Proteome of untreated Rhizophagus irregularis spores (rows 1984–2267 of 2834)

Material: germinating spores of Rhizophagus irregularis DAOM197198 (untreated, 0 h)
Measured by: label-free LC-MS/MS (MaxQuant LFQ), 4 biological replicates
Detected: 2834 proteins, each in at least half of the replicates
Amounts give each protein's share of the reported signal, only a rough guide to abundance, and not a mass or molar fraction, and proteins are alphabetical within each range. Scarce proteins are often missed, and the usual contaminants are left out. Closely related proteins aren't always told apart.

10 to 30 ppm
Peptidylprolyl isomerase domain and WD repeat-containing protein 1 (GLOINDRAFT_20596); Peptidase M20 domain-containing protein 2 (GLOINDRAFT_21336); Tetratricopeptide repeat protein 1 (GLOINDRAFT_239849); Uncharacterized protein (GLOINDRAFT_27550); 8-oxo-dGTP diphosphatase (GLOINDRAFT_301846); Tubulin-specific chaperone A (GLOINDRAFT_302187); Coiled-coil and C2 domain-containing protein 1 (GLOINDRAFT_316034); Putative YCII-related domain protein (GLOINDRAFT_322476).
Guanine nucleotide-binding protein G(I) subunit alpha (GLOINDRAFT_334350); Ubiquitin fusion degradation protein 1 (GLOINDRAFT_334500); Branched-chain-amino-acid aminotransferase-like protein 1 (GLOINDRAFT_335321); Exosome RNAse PH-like protein (GLOINDRAFT_344174); Uncharacterized protein (GLOINDRAFT_344817); Uncharacterized protein (GLOINDRAFT_347250); Alpha/beta superfamily hydrolase (GLOINDRAFT_347569); Translation initiation factor eIF-2B subunit alpha (GLOINDRAFT_85644).
Signal recognition particle subunit SRP19 (GLOINDRAFT_86324); Anucleate primary sterigmata protein a (GLOIN_2v1101511); Metallothionein 1 (GLOIN_2v1446426); Cystathionine gamma-synthase (GLOIN_2v1456521); Emopamil binding protein (GLOIN_2v1456660); mRNA stability protein (GLOIN_2v1460663); MACPF domain-containing protein (GLOIN_2v1471306); MARVEL domain-containing protein (GLOIN_2v1475432).
Uncharacterized protein (GLOIN_2v1476612); Wd repeat-containing protein 5-like (GLOIN_2v1476892); Replication factor A2 (GLOIN_2v1477780); Ribosomal lysine methyltransferase set10 (GLOIN_2v1479832); Retinol dehydrogenase 13-like (GLOIN_2v1485952); Dolichyl-phosphate-mannose-protein mannosyltransferase (GLOIN_2v1488366); Mitochondrial carrier protein (GLOIN_2v1491035); P-loop containing nucleoside triphosphate hydrolase protein (GLOIN_2v1495445).
HD phosphohydrolase domain-containing protein (GLOIN_2v1498960); Putative inorganic phosphate transporter (GLOIN_2v1502768); RNA-binding protein (GLOIN_2v1503433); Exported protein, putative (GLOIN_2v1503729); La-related protein 1 (GLOIN_2v1505907); DnaJ-related protein SCJ1 (GLOIN_2v1506992); Activating signal cointegrator 1 complex subunit1 (GLOIN_2v1509192); Calcofluor white hypersensitive protein (GLOIN_2v1509320).
ER membrane protein complex subunit 3 (GLOIN_2v1509528); TLD-domain-containing protein (GLOIN_2v1510688); RRM domain-containing protein (GLOIN_2v1521845); Uncharacterized protein (GLOIN_2v1524760); ER lumen protein-retaining receptor (GLOIN_2v1524833); Uncharacterized protein (GLOIN_2v1530804); S-adenosyl-L-methionine-dependent methyltransferase (GLOIN_2v1534078); Upf0510 protein inm02-like (GLOIN_2v1536579).
Dolichol-phosphate mannosyltransferase subunit 1 (GLOIN_2v1538988); ER to Golgi transport-related protein (GLOIN_2v1539644); Eukaryotic translation initiation factor 4E type 3 (GLOIN_2v1540295); Ubiquitin conjugating enzyme (UbcD), putative (GLOIN_2v1550602); Transcription initiation factor IIA subunit 2 (GLOIN_2v1554623); Negative elongation factor C/D (GLOIN_2v1555201); SEL1 protein (GLOIN_2v1555227); Uncharacterized protein (GLOIN_2v1555961).
Mitochondrial tom complex assembly protein mim1 (GLOIN_2v1562115); Poly [ADP-ribose] polymerase (GLOIN_2v1563243); Exosome complex component MTR3 (GLOIN_2v1568763); Tubulin gamma chain (GLOIN_2v1569003); Acylglycerol-3-phosphate acyltransferase protein (GLOIN_2v1577537); DUF952 domain-containing protein (GLOIN_2v1577753); Cytidylate kinase (GLOIN_2v1578783); Protoporphyrinogen oxidase (GLOIN_2v1582686).
Uncharacterized protein (GLOIN_2v1587441); Fog: tpr repeat (GLOIN_2v1587574); Alpha/beta superfamily hydrolase (GLOIN_2v1594573); Large subunit ribosomal protein L45 (GLOIN_2v1594669); Ubp5 interacting protein ftp10 (GLOIN_2v1596363); Gamma-glutamyltranspeptidase (GLOIN_2v1604521); Similar to cytochrome b pre-mRNA-processing protein 6 (GLOIN_2v1605973); Glycerol-3-phosphate O-acyltransferase / dihydroxyacetone phosphate acyltransferase (GLOIN_2v1608900).
A1 cistron-splicing factor (GLOIN_2v1609348); Mads-box-containing transcription factor (GLOIN_2v1610831); Pantetheine-phosphate adenylyltransferase protein (GLOIN_2v1611288); ATP-binding cassette, subfamily F, member 3 (GLOIN_2v1615334); Glycerol-3-phosphate O-acyltransferase / dihydroxyacetone phosphate acyltransferase (GLOIN_2v1616145); Uncharacterized protein (GLOIN_2v1616248); CoA-transferase family III (GLOIN_2v1616316); Peripheral Golgi membrane protein (GLOIN_2v1618613).
F-box domain-containing protein (GLOIN_2v1619593); Methylenetetrahydrofolate reductase (GLOIN_2v1619827); MOB kinase activator 1 (GLOIN_2v1624351); RNA binding protein (GLOIN_2v1624749); Low quality protein: ubiquitin carboxyl-terminal hydrolase 25-like, partial (GLOIN_2v1625024); Oxidoreductase, short-chain dehydrogenase/reductase family (GLOIN_2v1631231); Protein transport protein SEC61 subunit gamma and related proteins (GLOIN_2v1633711); Peptide hydrolase (GLOIN_2v1638291).
Uncharacterized protein (GLOIN_2v1639026); Mbl fold metallo-hydrolase (GLOIN_2v1640388); Ion_trans domain-containing protein (GLOIN_2v1644706); ER to Golgi transport-related protein (GLOIN_2v1647556); 2-hydroxyacyl-CoA lyase 1 (GLOIN_2v1648532); Prefoldin subunit 4 (GLOIN_2v1654608); Cytidine deaminase (GLOIN_2v1655804); Uncharacterized protein (GLOIN_2v1656080).
DNA-directed RNA polymerase I, II, and III subunit RPABC5 (GLOIN_2v1659696); Eukaryotic translation initiation factor 2C (GLOIN_2v1662120); Charged multivesicular body protein 2A (GLOIN_2v1668152); Uncharacterized protein (GLOIN_2v1674984); DnaJ homolog subfamily C member 19 (GLOIN_2v1675493); CDK inhibitor PHO81 (GLOIN_2v1676302); Exosome complex component RRP40 (GLOIN_2v1687376); Inositol hexakisphosphate and diphosphoinositol-pentakisphosphate kinase (GLOIN_2v1696429).
Ubiquinol-cytochrome c reductase subunit 6 (GLOIN_2v1703346); Riboflavin aldehyde-forming enzyme (GLOIN_2v1711202); F-box/lrr-repeat protein 4 isoform x2 (GLOIN_2v1711332); WD40 repeat-containing protein SMU1 (GLOIN_2v1713169); Helicase required for rnai-mediated heterochromatin assembly hrr1 (GLOIN_2v1714892); Cell wall surface anchor protein (GLOIN_2v1720422); Putative urea active transporter (GLOIN_2v1725431); Regulator of chromosome condensation rcc1, partial (GLOIN_2v1725885).
ADP-ribosylation factor-like protein 5B (GLOIN_2v1727069); Ubiquitin C (GLOIN_2v1729706); Uncharacterized protein (GLOIN_2v1732727); Hsp70 family protein (GLOIN_2v1732731); Sybindin-like protein (GLOIN_2v1741660); Heat shock 70kDa protein 1/8 (GLOIN_2v1752333); E3 ubiquitin ligase complex SCF subunit sconC (GLOIN_2v1752472); Endoplasmic reticulum protein (GLOIN_2v1764509).
ATP-dependent RNA helicase DDX42 (GLOIN_2v1778112); Glycine cleavage system H protein (GLOIN_2v1779457); Uncharacterized protein (GLOIN_2v1780843); Lignostilbene dioxygenase protein (GLOIN_2v1781123); Wd repeat-containing protein 92-like (GLOIN_2v1791131); Chitin synthase (GLOIN_2v1791132); Zinc finger domain-containing protein (GLOIN_2v1817684); Uncharacterized protein (GLOIN_2v1835934).
Espin (GLOIN_2v1842681); Chitin synthase (GLOIN_2v1852089); Mitochondrial import inner membrane translocase subunit TIM16 (GLOIN_2v1857849); Small nuclear ribonucleoprotein (LSM7), putative (GLOIN_2v1858188); Efflux pump antibiotic resistance protein (GLOIN_2v1860978); Chitin synthase (GLOIN_2v1864359); Btb/poz domain-containing protein 19-like (GLOIN_2v1878318); Phosphopantothenoylcysteine decarboxylase complex subunit (GLOIN_2v407881).
Nucleoporin nup49 (GLOIN_2v51443); tRNA N6-adenosine threonylcarbamoyltransferase (KAE1); Serine/threonine protein kinase (RIR_0012200); Acetoacetyl-CoA synthetase (RIR_0100000); CDP-diacylglycerol-serine o-phosphatidyltransferase (RIR_0100300); Uncharacterized protein (RIR_0129000); Pre-mRNA splicing factor (RIR_0163100); DnaJ homolog subfamily B member 6 (RIR_0169100).
Serine/threonine protein kinase (RIR_0169200); Small G-protein Ras2 (RIR_0185700); Calcineurin temperature suppressor cts1 (RIR_0188800); Mediator of RNA polymerase II transcription subunit 1 (RIR_0189800); Hydroxyacylglutathione hydrolase (RIR_0190800); DNA-directed RNA polymerase II subunit RPB11 (RIR_0207100); Probable 2-oxoglutarate dehydrogenase E1 component DHKTD1 (RIR_0231700); SEL1 protein (RIR_0258800).
Cytoskeleton-associated protein 5 (RIR_0285700); Fg-nucleoporin nup57 (RIR_0358700); Nicotinamide-nucleotide adenylyltransferase (RIR_0390300); Ubiquitin carboxyl-terminal hydrolase (RIR_0419200); RNA polymerase-associated protein CTR9 (RIR_0489300); Cytochrome p450 2c5-like (RIR_0581400); Insulysin (RIR_0589600); Proteasome component ECM29 (RIR_0613400).
Nucleus protein (RIR_0641500); Ubiquitin carboxyl-terminal hydrolase (RIR_0654100); Serine/threonine protein kinase (RIR_0660800); RNA recognition motif domain containing protein (RIR_0672800); Uncharacterized protein (RIR_0681100); U4/U6.U5 tri-snRNP-associated protein 2 (RIR_0719800); Serine/threonine protein kinase (RIR_0741700); Nicotinamide/nicotinate riboside kinase (RIR_0754000).
FUS-interacting serine-arginine-rich protein 1 (RIR_0758200); Geranylgeranyl transferase type-2 subunit beta (RIR_0824800); RNA-binding protein 26 (RIR_0839100); Protein lunapark (RIR_0848600); CCR4-NOT transcription complex subunit 7/8 (RIR_0853900); Ngg1 interacting factor 3 family protein (RIR_0854000); Peptidase s41 family protein (RIR_0873500); Uncharacterized protein (RIR_0935800).
Fad/fmn-containing dehydrogenase (RIR_0973000); Btb/poz domain-containing protein kctd6-like (RIR_0976300); Abc transporter (RIR_1001100); Calmodulin-dependent protein kinase (RIR_1003300); NADH-ubiquinone oxidoreductase subunit (RIR_1034200); Ddhd family phospholipase (RIR_1066100); Vacuolar transporter chaperone 4 (RIR_1076100); Transcription elongation factor complex subunit Iws1 (Predicted) (RIR_1119700).
Smooth muscle cell associated protein-1 isoform 2 (RIR_1122400); Abc transporter protein (RIR_1128900); GTPase imap family member 8-like (RIR_1131200); Pre-mRNA branch site protein p14 (RIR_1178700); Transformer-2 protein (RIR_1242600); ASXH domain-containing protein (RIR_1242700); Gnat family acetyltransferase (RIR_1266400); Tumor antigen cml66-l (RIR_1280900).
Sjogrens syndrome scleroderma autoantigen 1 family protein (RIR_1287600); Putative microtubule-associated protein, partial (RIR_1287900); Vacuolar protein sorting-associated protein 33 (RIR_1288500); Mitochondrial inner membrane i-AAA protease complex subunit Yme1 (Predicted) (RIR_1353100); Adaptation to pheromone during conjugation with cellular fusion-related protein (RIR_1380600); Epidermal growth factor receptor substrate 15 (RIR_1413800); Bzip transcription factor (RIR_1415300); Dimethylaniline monooxygenase (RIR_1421300).
Uma2 domain-containing protein (RIR_1435700); Kelch repeat protein (RIR_1438800); Retinol dehydrogenase 12-like (RIR_1465000); Hsp70 family protein (RIR_1502200); Serine/threonine protein kinase (RIR_1526800); Pro-apoptotic serine protease nma111 (RIR_1558800); Ubiquitin domain-containing protein (RIR_1565200); Expressed protein (RIR_1568000).
Neutral zinc metallopeptidase (RIR_1626500); ThiJ/PfpI family transcriptional regulator (RIR_1752500); Serine/threonine protein kinase (RIR_1759200); Metaxin (RIR_1798400); Kelch repeat protein (RIR_1811000); Ring finger domain protein (RIR_1817600); Protein kinase domain-containing protein (RIR_1827400); Glutamate-rich protein 3 (RIR_1855000).
Adenine nucleotide transporter (RIR_1928700); Structural maintenance of chromosomes protein (RIR_1954400); Nuclear export mediator factor nemf (RIR_1958800); Uncharacterized protein (RIR_1961400); Uncharacterized protein (RIR_1972810); Sulfite reductase subunit alpha (RIR_1993600); Dynein intermediate chain (RIR_2018700); Hsp70 family protein (RIR_2024700).
Abc transporter protein (RIR_2034700); 26S proteasome non-ATPase regulatory subunit 9 (RIR_2043800); Glyoxylate reductase (RIR_2073400); Crinkler family protein, putative (RIR_2170900); E3 ubiquitin-protein ligase NEDD4 (RIR_2175000); E3 ubiquitin-protein ligase NEDD4 (RIR_2175100); Tellurium resistance protein terz-like, partial (RIR_2183300); ADP-ribosylglycohydrolase (RIR_2237400).
Nod3 protein (RIR_2243600); Uncharacterized protein (RIR_2322000); Dihydrofolate synthetase (RIR_2351300); Uncharacterized protein (RIR_2359500); Elongation factor-2 kinase efk-1b isoform (RIR_2371600); Ubiquitin C (RIR_2389500); Pre-mRNA 3-end processing cleavage and polyadenylation factor (RIR_2452100); Serine/threonine/tyrosine protein kinase rad53 (RIR_2453900).
Oxidoreductase, 2og-Fe(II) oxygenase family (RIR_2494600); Flagellar attachment zone protein 1-like (RIR_2505000); NADH-ubiquinone oxidoreductase (RIR_2539200); Autophagy-related protein 18 (RIR_2583000); Trafficking protein particle complex subunit 9 (RIR_2593400); Uncharacterized protein (RIR_2675600); Calcium-transporting ATPase (RIR_2701000); Pyruvate decarboxylase (RIR_2713500).
Uncharacterized protein (RIR_2722800); Nuclear pore complex protein nup214 isoform x2 (RIR_2738300); Alpha-glucosidase (RIR_2747700); Uncharacterized protein (RIR_2825400); Mitochondrial morphology protein (RIR_2869700); Uncharacterized protein (RIR_2917300); Crinkler family protein (RIR_2921600); Serine/threonine protein kinase (RIR_2948700).
Actin lateral binding protein (RIR_2969400); Kinesin family member 4/21/27 (RIR_3015000); Isochorismatase family protein (RIR_3077400); Duf1909-domain-containing protein (RIR_3079800); Protein kinase C substrate 80K-H (RIR_3080700); Dynein light chain Tctex-type 1 (RIR_3088000); Dynactin Arp1 p62 subunit RO2 (RIR_3100400); Serine/threonine protein phosphatase 5 phosphatase, putative (RIR_3170800).
Putative cytochrome p450 monooxygenase/phenylacetate hydroxylase (RIR_3195400); Uncharacterized protein (RIR_3206800); Uncharacterized protein (RIR_3211100); DNA polymerase delta regulatory subunit B (RIR_3265300); Tap42-like family protein (RIR_3266300); Mitochondrial protein nca2 (RIR_3270200); RNA-binding protein Musashi (RIR_3287300); Putative Splicing factor U2AF 65 kDa subunit (RIR_3318700).
Serine/threonine protein kinase (RIR_3323200); Hypothetical integral membrane protein (RIR_3352900); Sap domain protein (RIR_3375200); Tyrosine-protein phosphatase non-receptor type 1 (RIR_3384000); Casein kinase II subunit beta (RIR_3445700); Nuclear pore complex protein Nup133 (RIR_3477500); L-psp endoribonuclease family protein (RIR_3486500); Solute carrier family 25 (Mitochondrial aspartate/glutamate transporter), member 12/13 (RIR_3498600).
NADH-ubiquinone oxidoreductase chain 1 (RIR_3513600); NADH-ubiquinone oxidoreductase chain 2 (RIR_3514400); Vacuolar protein 8 (RIR_3519300); Importin-9 (RIR_3536400).